I79_016100 DnaJ-like subfamily B member 11, Cricetulus griseus

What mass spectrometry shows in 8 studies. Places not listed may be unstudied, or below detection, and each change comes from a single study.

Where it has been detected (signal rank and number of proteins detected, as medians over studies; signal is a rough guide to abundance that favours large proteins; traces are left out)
* CHO-K1GS cells [no. 310 of 4700 (1 study)]
* CHO-K1 cells [no. 590 of 3000 (5 studies, 310 to 700)]
* CHO cells [no. 540 of 1100 (1 study)]
* V79 cells [no. 1100 of 2200 (1 study)]

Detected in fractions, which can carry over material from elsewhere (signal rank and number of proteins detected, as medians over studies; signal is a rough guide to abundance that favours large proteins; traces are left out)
* CHO cells, subcellular fractions pooled [no. 620 of 4600 (1 study)]

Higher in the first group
* CHO DP-12 cells in fed-batch suspension culture, day 6; concentrated feed (hyperosmolality) vs control medium addition, day 6: 2x (n=4)